# Metabolites identified in a Lachnospiraceae bacterium 2_1_58FAA culture grown 72 h without bile acids

Lachnospiraceae bacterium 2_1_58FAA is a gut isolate from the Lachnospiraceae, a family of anaerobic Firmicutes that ferment carbohydrates in the colon. It was grown for 72 hours in growth medium with no bile acids added, as the untreated reference in a study of how gut bacteria respond to bile acids. Compounds were named by matching tandem mass spectra to public spectral libraries.

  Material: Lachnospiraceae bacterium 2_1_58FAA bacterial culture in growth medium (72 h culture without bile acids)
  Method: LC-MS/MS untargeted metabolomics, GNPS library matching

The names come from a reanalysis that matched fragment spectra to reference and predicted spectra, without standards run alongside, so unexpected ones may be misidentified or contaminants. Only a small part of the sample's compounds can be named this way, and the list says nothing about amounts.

  Cyclo(Trp-Pro)
  cyclo(Tyr-Pro)
  Histamine

Histamine is formed by decarboxylating histidine, a reaction some gut bacteria carry out. The cyclic dipeptides cyclo(Trp-Pro) and cyclo(Tyr-Pro) may be bacterial products, but they can also arise in heated peptone media.